Cavia porcellus PRDX2 Thioredoxin domain-containing protein

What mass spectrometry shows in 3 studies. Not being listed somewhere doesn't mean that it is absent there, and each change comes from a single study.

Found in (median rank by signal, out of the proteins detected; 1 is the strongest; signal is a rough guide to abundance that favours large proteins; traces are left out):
- cochlea [no. 34 of 1300 (1 study)]
- retina [no. 900 of 6600 (1 study)]
- choroid [no. 1400 of 6700 (1 study)]
- sclera [no. 2100 of 6100 (1 study)]

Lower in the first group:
- aortic constriction plus isoproterenol heart failure vs sham control [left ventricle free wall of guinea pig hearts]: 1.3x (n=4)